# glp-4 (Valine--tRNA ligase), Caenorhabditis elegans [Q9U1Q4]

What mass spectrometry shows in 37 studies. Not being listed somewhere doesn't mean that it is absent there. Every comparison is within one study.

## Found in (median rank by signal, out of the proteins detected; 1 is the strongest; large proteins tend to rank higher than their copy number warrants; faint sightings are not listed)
* young adult	#120 of 3000 (4 studies, 49 to 280)
* whole animal	#180 of 4300 (5 studies, 100 to 320)
* whole body (Caenorhabditis elegans with Salmonella enterica)	#50 of 320 (1 study)
* gonad	#150 of 2500 (1 study)
* embryo	#160 of 1900 (1 study)
* intestine	#190 of 2100 (1 study)
* larva	#250 of 3300 (1 study)
* L4 larva	#340 of 3800 (2 studies, 310 to 370)
* whole body	#410 of 4700 (11 studies, middle half 220 to 480)
* whole organism	#400 of 3800 (7 studies, 160 to 710)
* dauer larva	#360 of 3100 (1 study)
* adult worm	#300 of 2100 (1 study)
* germline	#190 of 720 (1 study)
* gravid adult	#540 of 3400 (1 study)
* whole worm	#630 of 1400 (1 study)

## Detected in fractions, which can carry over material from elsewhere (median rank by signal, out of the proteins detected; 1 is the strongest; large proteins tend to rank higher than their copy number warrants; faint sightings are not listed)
* whole animal, insoluble fraction	#190 of 3900 (1 study)
* whole-animal lysate, insoluble fraction	#210 of 2700 (1 study)
* L4 larva, mitochondria	#330 of 5900 (1 study)
* whole animal, polysomes	#310 of 2900 (1 study)
* whole-animal lysate, soluble fraction	#430 of 4000 (1 study)

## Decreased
* adult day 10 vs adult day 1, in single whole adult Caenorhabditis elegans worms: 2.2-fold (n=10)
* adult day 5 vs adult day 1, in single whole adult Caenorhabditis elegans worms: 1.9-fold (n=11)
* ufd-3 mutant vs wild type, in whole Caenorhabditis elegans worms: 1.7-fold (n=3)

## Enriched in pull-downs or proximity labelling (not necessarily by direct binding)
* ENDU-2::EGFP pull-down vs control pull-down, in anti-GFP immunoprecipitates from Caenorhabditis elegans animals: 4.5-fold (n=2)